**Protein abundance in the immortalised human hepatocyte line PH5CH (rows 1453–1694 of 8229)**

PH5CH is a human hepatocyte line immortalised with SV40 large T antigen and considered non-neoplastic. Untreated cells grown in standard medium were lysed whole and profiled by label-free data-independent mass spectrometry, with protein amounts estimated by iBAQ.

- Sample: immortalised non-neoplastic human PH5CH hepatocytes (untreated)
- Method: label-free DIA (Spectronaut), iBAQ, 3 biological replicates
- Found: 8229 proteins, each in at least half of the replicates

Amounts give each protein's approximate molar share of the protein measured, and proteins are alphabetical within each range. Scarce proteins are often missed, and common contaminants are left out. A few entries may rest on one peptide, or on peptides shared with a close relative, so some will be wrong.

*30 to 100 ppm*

| gene | accession | description |
| --- | --- | --- |
| ABHD12 | Q8N2K0 | Lysophosphatidylserine lipase ABHD12 |
| ACSL4 | O60488 | Long-chain-fatty-acid--CoA ligase 4 |
| ADAR | P55265 | Double-stranded RNA-specific adenosine deaminase |
| ADK | P55263 | Adenosine kinase |
| AGFG1 | P52594 | Arf-GAP domain and FG repeat-containing protein 1 |
| AK4 | P27144 | Adenylate kinase 4, mitochondrial |
| ALDH2 | P05091 | Aldehyde dehydrogenase, mitochondrial |
| ANKRD40 | Q6AI12 | Ankyrin repeat domain-containing protein 40 |
| ANXA8 | P13928 | Annexin A8 |
| AP3S1 | Q92572 | AP-3 complex subunit sigma-1 |
| ARFGAP1 | Q8N6T3 | ADP-ribosylation factor GTPase-activating protein 1 |
| ARHGAP1 | Q07960 | Rho GTPase-activating protein 1 |
| ASNS | P08243 | Asparagine synthetase [glutamine-hydrolyzing] |
| ASPH | Q12797 | Aspartyl/asparaginyl beta-hydroxylase |
| ATP5MK | Q96IX5 | ATP synthase F(0) complex subunit k, mitochondrial |
| ATP6V0D1 | P61421 | V-type proton ATPase subunit d 1 |
| ATP6V1B2 | P21281 | V-type proton ATPase subunit B, brain isoform |
| BACC1 | Q8IXM2 | BPTF-associated chromatin complex component 1 |
| BID | P55957 | BH3-interacting domain death agonist |
| BLMH | Q13867 | Bleomycin hydrolase |
| BPNT1 | O95861 | 3'(2'),5'-bisphosphate nucleotidase 1 |
| BRIX1 | Q8TDN6 | Ribosome biogenesis protein BRX1 homolog |
| CAP2 | P40123 | Adenylyl cyclase-associated protein 2 |
| CBX1 | P83916 | Chromobox protein homolog 1 |
| CCDC6 | Q16204 | Coiled-coil domain-containing protein 6 |
| CCN1 | O00622 | CCN family member 1 |
| CDC42EP1 | Q00587 | Cdc42 effector protein 1 |
| CELF1 | Q92879 | CUGBP Elav-like family member 1 |
| CHD4 | Q14839 | Chromodomain-helicase-DNA-binding protein 4 |
| CHERP | Q8IWX8 | Calcium homeostasis endoplasmic reticulum protein |
| CIAO2B | Q9Y3D0 | Cytosolic iron-sulfur assembly component 2B |
| CIRBP | Q14011 | Cold-inducible RNA-binding protein |
| CKAP5 | Q14008 | Cytoskeleton-associated protein 5 |
| CNP | P09543 | 2',3'-cyclic-nucleotide 3'-phosphodiesterase |
| COPS3 | Q9UNS2 | COP9 signalosome complex subunit 3 |
| COPS5 | Q92905 | COP9 signalosome complex subunit 5 |
| COPS7A | Q9UBW8 | COP9 signalosome complex subunit 7a |
| COX20 | Q5RI15 | Cytochrome c oxidase assembly protein COX20, mitochondrial |
| CSK | P41240 | Tyrosine-protein kinase CSK |
| CSNK2A2 | P19784 | Casein kinase II subunit alpha' |
| CSRP2 | Q16527 | Cysteine and glycine-rich protein 2 |
| CSTF1 | Q05048 | Cleavage stimulation factor subunit 1 |
| CTBP2 | P56545 | C-terminal-binding protein 2 |
| CTNNB1 | P35222 | Catenin beta-1 |
| CTNNBL1 | Q8WYA6 | Beta-catenin-like protein 1 |
| CTSB | P07858 | Cathepsin B |
| CYB5B | O43169 | Cytochrome b5 type B |
| CYB5R1 | Q9UHQ9 | NADH-cytochrome b5 reductase 1 |
| DAP3 | P51398 | Small ribosomal subunit protein mS29 |
| DARS2 | Q6PI48 | Aspartate--tRNA ligase, mitochondrial |
| DCUN1D5 | Q9BTE7 | DCN1-like protein 5 |
| DDAH1 | O94760 | N(G),N(G)-dimethylarginine dimethylaminohydrolase 1 |
| DDX18 | Q9NVP1 | ATP-dependent RNA helicase DDX18 |
| DDX23 | Q9BUQ8 | Probable ATP-dependent RNA helicase DDX23 |
| DERL1 | Q9BUN8 | Derlin-1 |
| DNAJA2 | O60884 | DnaJ homolog subfamily A member 2 |
| DNAJA3 | Q96EY1 | DnaJ homolog subfamily A member 3, mitochondrial |
| DPM3 | Q9P2X0 | Dolichol-phosphate mannosyltransferase subunit 3 |
| DPYSL5 | Q9BPU6 | Dihydropyrimidinase-related protein 5 |
| EPS8L2 | Q9H6S3 | Epidermal growth factor receptor kinase substrate 8-like protein 2 |
| ERLIN2 | O94905 | Erlin-2 |
| FAF1 | Q9UNN5 | FAS-associated factor 1 |
| FAF2 | Q96CS3 | FAS-associated factor 2 |
| FAM114A1 | Q8IWE2 | Protein NOXP20 |
| FHL2 | Q14192 | Four and a half LIM domains protein 2 |
| FKBP10 | Q96AY3 | Peptidyl-prolyl cis-trans isomerase FKBP10 |
| GALNT2 | Q10471 | Polypeptide N-acetylgalactosaminyltransferase 2 |
| GATD1 | Q8NB37 | Glutamine amidotransferase-like class 1 domain-containing protein 1 |
| GFPT2 | O94808 | Glutamine--fructose-6-phosphate aminotransferase [isomerizing] 2 |
| GINS1 | Q14691 | DNA replication complex GINS protein PSF1 |
| GINS2 | Q9Y248 | DNA replication complex GINS protein PSF2 |
| GINS4 | Q9BRT9 | DNA replication complex GINS protein SLD5 |
| GMPPB | Q9Y5P6 | Mannose-1-phosphate guanylyltransferase catalytic subunit beta |
| GNA11 | P29992 | Guanine nucleotide-binding protein subunit alpha-11 |
| GNB1 | P62873 | Guanine nucleotide-binding protein G(I)/G(S)/G(T) subunit beta-1 |
| GNL1 | P36915 | Guanine nucleotide-binding protein-like 1 |
| GNPNAT1 | Q96EK6 | Glucosamine 6-phosphate N-acetyltransferase |
| GORASP2 | Q9H8Y8 | Golgi reassembly-stacking protein 2 |
| GRSF1 | Q12849 | G-rich sequence factor 1 |
| GRWD1 | Q9BQ67 | Glutamate-rich WD repeat-containing protein 1 |
| GTF2F1 | P35269 | General transcription factor IIF subunit 1 |
| H1-1 | Q02539 | Histone H1.1 |
| HACD3 | Q9P035 | Very-long-chain (3R)-3-hydroxyacyl-CoA dehydratase 3 |
| HAT1 | O14929 | Histone acetyltransferase type B catalytic subunit |
| HCCS | P53701 | Holocytochrome c-type synthase |
| HELLS | Q9NRZ9 | Lymphoid-specific helicase |
| HINT2 | Q9BX68 | Adenosine 5'-monophosphoramidase HINT2 |
| HMGN4 | O00479 | High mobility group nucleosome-binding domain-containing protein 4 |
| HNRNPUL1 | Q9BUJ2 | Heterogeneous nuclear ribonucleoprotein U-like protein 1 |
| HSD17B12 | Q53GQ0 | Very-long-chain 3-oxoacyl-CoA reductase |
| HSPBP1 | Q9NZL4 | Hsp70-binding protein 1 |
| HTATIP2 | Q9BUP3 | Protein HTATIP2 |
| IK | Q13123 | Protein Red |
| IL18R1 | Q13478 | Interleukin-18 receptor 1 |
| IST1 | P53990 | IST1 homolog |
| KPNA3 | O00505 | Importin subunit alpha-4 |
| LAMP2 | P13473 | Lysosome-associated membrane glycoprotein 2 |
| LARP1 | Q6PKG0 | La-related protein 1 |
| LCP1 | P13796 | Plastin-2 |
| LMAN1 | P49257 | Protein ERGIC-53 |
| LYRM7 | Q5U5X0 | Complex III assembly factor LYRM7 |
| LZIC | Q8WZA0 | Protein LZIC |
| MAGED2 | Q9UNF1 | Melanoma-associated antigen D2 |
| MAT1A | Q00266 | S-adenosylmethionine synthase isoform type-1 |
| MICOS13 | Q5XKP0 | MICOS complex subunit MIC13 |
| MKI67 | P46013 | Proliferation marker protein Ki-67 |
| MPST | P25325 | 3-mercaptopyruvate sulfurtransferase |
| MRPL24 | Q96A35 | Large ribosomal subunit protein uL24m |
| MRPL4 | Q9BYD3 | Large ribosomal subunit protein uL4m |
| MRPL43 | Q8N983 | Large ribosomal subunit protein mL43 |
| MRPL49 | Q13405 | Large ribosomal subunit protein mL49 |
| MRPL50 | Q8N5N7 | Large ribosomal subunit protein mL50 |
| MRPL54 | Q6P161 | Large ribosomal subunit protein mL54 |
| MRPL58 | Q14197 | Large ribosomal subunit protein mL62 |
| MRPS2 | Q9Y399 | Small ribosomal subunit protein uS2m |
| MRPS26 | Q9BYN8 | Small ribosomal subunit protein mS26 |
| MRPS33 | Q9Y291 | Small ribosomal subunit protein mS33 |
| MRRF | Q96E11 | Ribosome-recycling factor, mitochondrial |
| MSH6 | P52701 | DNA mismatch repair protein Msh6 |
| MTCH2 | Q9Y6C9 | Mitochondrial carrier homolog 2 |
| MVD | P53602 | Diphosphomevalonate decarboxylase |
| NAGK | Q9UJ70 | N-acetyl-D-glucosamine kinase |
| NCAPD2 | Q15021 | Condensin complex subunit 1 |
| NCBP2 | P52298 | Nuclear cap-binding protein subunit 2 |
| NDUFA2 | O43678 | NADH dehydrogenase [ubiquinone] 1 alpha subcomplex subunit 2 |
| NDUFA6 | P56556 | NADH dehydrogenase [ubiquinone] 1 alpha subcomplex subunit 6 |
| NDUFB11 | Q9NX14 | NADH dehydrogenase [ubiquinone] 1 beta subcomplex subunit 11, mitochondrial |
| NDUFB3 | O43676 | NADH dehydrogenase [ubiquinone] 1 beta subcomplex subunit 3 |
| NDUFB9 | Q9Y6M9 | NADH dehydrogenase [ubiquinone] 1 beta subcomplex subunit 9 |
| NDUFV2 | P19404 | NADH dehydrogenase [ubiquinone] flavoprotein 2, mitochondrial |
| NECAP2 | Q9NVZ3 | Adaptin ear-binding coat-associated protein 2 |
| NELFE | P18615 | Negative elongation factor E |
| NHERF2 | Q15599 | Na(+)/H(+) exchange regulatory cofactor NHE-RF2 |
| NIBAN2 | Q96TA1 | Protein Niban 2 |
| NIFK | Q9BYG3 | MKI67 FHA domain-interacting nucleolar phosphoprotein |
| NIPSNAP1 | Q9BPW8 | Protein NipSnap homolog 1 |
| NOLC1 | Q14978 | Nucleolar and coiled-body phosphoprotein 1 |
| NOSIP | Q9Y314 | Nitric oxide synthase-interacting protein |
| NRAS | P01111 | GTPase NRas |
| NSA2 | O95478 | Ribosome biogenesis protein NSA2 homolog |
| NT5C2 | P49902 | Cytosolic purine 5'-nucleotidase |
| NTMT1 | Q9BV86 | N-terminal Xaa-Pro-Lys N-methyltransferase 1 |
| NUCKS1 | Q9H1E3 | Nuclear ubiquitous casein and cyclin-dependent kinase substrate 1 |
| NUDT1 | P36639 | Oxidized purine nucleoside triphosphate hydrolase |
| NUFIP2 | Q7Z417 | FMR1-interacting protein NUFIP2 |
| NUP155 | O75694 | Nuclear pore complex protein Nup155 |
| NXF1 | Q9UBU9 | Nuclear RNA export factor 1 |
| OGDH | Q02218 | 2-oxoglutarate dehydrogenase complex component E1 |
| PAIP1 | Q9H074 | Polyadenylate-binding protein-interacting protein 1 |
| PALM2AKAP2 | Q9Y2D5 | PALM2-AKAP2 fusion protein |
| PAPSS1 | O43252 | Bifunctional 3'-phosphoadenosine 5'-phosphosulfate synthase 1 |
| PAPSS2 | O95340 | Bifunctional 3'-phosphoadenosine 5'-phosphosulfate synthase 2 |
| PBK | Q96KB5 | Lymphokine-activated killer T-cell-originated protein kinase |
| PDCL3 | Q9H2J4 | Phosducin-like protein 3 |
| PDE6D | O43924 | Retinal rod rhodopsin-sensitive cGMP 3',5'-cyclic phosphodiesterase subunit delta |
| PGM2 | Q96G03 | Phosphopentomutase |
| PGP | A6NDG6 | Glycerol-3-phosphate phosphatase |
| PLOD3 | O60568 | Multifunctional procollagen lysine hydroxylase and glycosyltransferase LH3 |
| PMM2 | O15305 | Phosphomannomutase 2 |
| PMPCB | O75439 | Mitochondrial-processing peptidase subunit beta |
| PNPO | Q9NVS9 | Pyridoxine-5'-phosphate oxidase |
| POLA1 | P09884 | DNA polymerase alpha catalytic subunit |
| POLDIP2 | Q9Y2S7 | Polymerase delta-interacting protein 2 |
| POLDIP3 | Q9BY77 | Polymerase delta-interacting protein 3 |
| POLR2E | P19388 | DNA-directed RNA polymerases I, II, and III subunit RPABC1 |
| POLR2F | P61218 | DNA-directed RNA polymerases I, II, and III subunit RPABC2 |
| POLR2H | P52434 | DNA-directed RNA polymerases I, II, and III subunit RPABC3 |
| PPAT | Q06203 | Amidophosphoribosyltransferase |
| PPHLN1 | Q8NEY8 | Periphilin-1 |
| PPID | Q08752 | Peptidyl-prolyl cis-trans isomerase D |
| PPP6C | O00743 | Serine/threonine-protein phosphatase 6 catalytic subunit |
| PRAF2 | O60831 | PRA1 family protein 2 |
| PRPF6 | O94906 | Pre-mRNA-processing factor 6 |
| PRPS1 | P60891 | Ribose-phosphate pyrophosphokinase 1 |
| PSMG1 | O95456 | Proteasome assembly chaperone 1 |
| PTGR1 | Q14914 | Prostaglandin reductase 1 |
| PTPN11 | Q06124 | Tyrosine-protein phosphatase non-receptor type 11 |
| PTRH2 | Q9Y3E5 | Peptidyl-tRNA hydrolase 2, mitochondrial |
| PURA | Q00577 | Transcriptional activator protein Pur-alpha |
| QDPR | P09417 | Dihydropteridine reductase |
| RAB13 | P51153 | Ras-related protein Rab-13 |
| RAB1A | P62820 | Ras-related protein Rab-1A |
| RAB32 | Q13637 | Ras-related protein Rab-32 |
| RAVER1 | Q8IY67 | Ribonucleoprotein PTB-binding 1 |
| RBM10 | P98175 | RNA-binding protein 10 |
| RBM17 | Q96I25 | Splicing factor 45 |
| RBM25 | P49756 | RNA-binding protein 25 |
| RER1 | O15258 | Protein RER1 |
| REXO2 | Q9Y3B8 | Oligoribonuclease, mitochondrial |
| RGS10 | O43665 | Regulator of G-protein signaling 10 |
| RHOG | P84095 | Rho-related GTP-binding protein RhoG |
| RRAS | P10301 | Ras-related protein R-Ras |
| RRP15 | Q9Y3B9 | RRP15-like protein |
| RRS1 | Q15050 | Ribosome biogenesis regulatory protein homolog |
| S100A4 | P26447 | Protein S100-A4 |
| SART1 | O43290 | U4/U6.U5 tri-snRNP-associated protein 1 |
| SCO1 | O75880 | Protein SCO1 homolog, mitochondrial |
| SCRIB | Q14160 | Protein scribble homolog |
| SEC23IP | Q9Y6Y8 | SEC23-interacting protein |
| SELENBP1 | Q13228 | Methanethiol oxidase |
| SEPHS1 | P49903 | Selenide, water dikinase 1 |
| SERPINB1 | P30740 | Leukocyte elastase inhibitor |
| SERPINB9 | P50453 | Serpin B9 |
| SF3B4 | Q15427 | Splicing factor 3B subunit 4 |
| SF3B5 | Q9BWJ5 | Splicing factor 3B subunit 5 |
| SLC2A1 | P11166 | Solute carrier family 2, facilitated glucose transporter member 1 |
| SLC35A4 | L0R6Q1 | SLC35A4 upstream open reading frame protein |
| SMAD1 | Q15797 | Mothers against decapentaplegic homolog 1 |
| SMNDC1 | O75940 | Survival of motor neuron-related-splicing factor 30 |
| SMU1 | Q2TAY7 | WD40 repeat-containing protein SMU1 |
| SNAP29 | O95721 | Synaptosomal-associated protein 29 |
| SNRPF | P62306 | Small nuclear ribonucleoprotein F |
| SON | P18583 | Protein SON |
| SORD | Q00796 | Sorbitol dehydrogenase |
| SPC24 | Q8NBT2 | Kinetochore protein Spc24 |
| SPCS3 | P61009 | Signal peptidase complex subunit 3 |
| SRP72 | O76094 | Signal recognition particle subunit SRP72 |
| STK4 | Q13043 | Serine/threonine-protein kinase 4 |
| STUB1 | Q9UNE7 | E3 ubiquitin-protein ligase CHIP |
| STX7 | O15400 | Syntaxin-7 |
| SUCLG2 | Q96I99 | Succinate--CoA ligase [GDP-forming] subunit beta, mitochondrial |
| TCOF1 | Q13428 | Treacle protein |
| TECR | Q9NZ01 | Very-long-chain enoyl-CoA reductase |
| TJP1 | Q07157 | Tight junction protein 1 |
| TJP2 | Q9UDY2 | Tight junction protein 2 |
| TM9SF4 | Q92544 | Transmembrane 9 superfamily member 4 |
| TNS3 | Q68CZ2 | Tensin-3 |
| TOMM40 | O96008 | Mitochondrial import receptor subunit TOM40 homolog |
| TOMM6 | Q96B49 | Mitochondrial import receptor subunit TOM6 homolog |
| TPX2 | Q9ULW0 | Targeting protein for Xklp2 |
| TRIP6 | Q15654 | Thyroid receptor-interacting protein 6 |
| TSG101 | Q99816 | Tumor susceptibility gene 101 protein |
| TWF1 | Q12792 | Twinfilin-1 |
| UBE2G1 | P62253 | Ubiquitin-conjugating enzyme E2 G1 |
| UGGT1 | Q9NYU2 | UDP-glucose:glycoprotein glucosyltransferase 1 |
| UROD | P06132 | Uroporphyrinogen decarboxylase |
| USO1 | O60763 | General vesicular transport factor p115 |
| UTP11 | Q9Y3A2 | Probable U3 small nucleolar RNA-associated protein 11 |
| VAMP3 | Q15836 | Vesicle-associated membrane protein 3 |
| VAMP8 | Q9BV40 | Vesicle-associated membrane protein 8 |
| XPNPEP1 | Q9NQW7 | Xaa-Pro aminopeptidase 1 |
| ZC3H15 | Q8WU90 | Zinc finger CCCH domain-containing protein 15 |